**PGLYRP1 (Peptidoglycan recognition protein 1), Bos taurus [Q8SPP7]**

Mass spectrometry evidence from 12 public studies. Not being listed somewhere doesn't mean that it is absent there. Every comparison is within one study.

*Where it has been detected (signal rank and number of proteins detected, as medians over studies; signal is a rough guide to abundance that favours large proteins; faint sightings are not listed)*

milk somatic cells [no. 3 of 1500 (1 study)]
milk [no. 59 of 410 (2 studies, 41 to 77)]
milk (Bos mutus with Bos taurus) [no. 84 of 410 (1 study)]
Brie cheese (microbial community with Bos taurus) [no. 180 of 1400 (1 study)]
cottage cheese (microbial community with Bos taurus) [no. 130 of 700 (1 study)]
sour cream (microbial community with Bos taurus) [no. 110 of 400 (1 study)]
blood serum [no. 120 of 400 (1 study)]
yogurt (microbial community with Bos taurus) [no. 160 of 580 (1 study)]
peripheral blood lymphocytes [no. 480 of 1900 (1 study)]
kefir (microbial community with Bos taurus) [no. 230 of 390 (1 study)]
rumen wall [no. 310 of 560 (1 study)]
liver [no. 380 of 720 (1 study)]
corpus luteum [no. 840 of 1700 (1 study)]
rumen epithelium [no. 1200 of 3000 (1 study)]
kidney [no. 2600 of 5200 (1 study)]

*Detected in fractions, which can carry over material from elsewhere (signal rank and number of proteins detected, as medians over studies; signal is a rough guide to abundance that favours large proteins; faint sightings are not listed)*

fetal bovine serum, small extracellular vesicles [no. 200 of 800 (1 study)]
blood serum, filter-retained particles [no. 240 of 1100 (1 study)]

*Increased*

dexamethasone vs none, both with cytokines — culture medium of knee articular cartilage explants from 1-2-week-old calves — 1.7x (n=3)

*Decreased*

TNFα/IL-6/sIL-6R cytokines vs untreated — culture medium of knee articular cartilage explants from 1-2-week-old calves — 3x (n=3)
injury plus cytokines vs untreated — culture medium of knee articular cartilage explants from 1-2-week-old calves — 1.6x (n=3)
heat inactivation after EV depletion vs heat inactivation before EV depletion — small extracellular vesicles isolated by ultracentrifugation from foetal bovine serum — 1.8x (n=3)